Trypanosoma brucei Tb927.6.2250, rac serine-threonine kinase, putative

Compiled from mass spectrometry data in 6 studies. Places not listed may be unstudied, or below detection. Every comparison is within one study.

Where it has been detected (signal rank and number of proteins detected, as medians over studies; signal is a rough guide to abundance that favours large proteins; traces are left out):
- bloodstream form; #980 of 3900 (1 study)
- cultured cells; #1500 of 3700 (4 studies, 1300 to 1900)

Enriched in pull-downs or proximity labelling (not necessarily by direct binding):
- streptavidin pull-downs from soluble fraction of Trypanosoma brucei procyclic cells | Y14-TurboID pull-down vs parental control | quantified only in Y14 (n=2)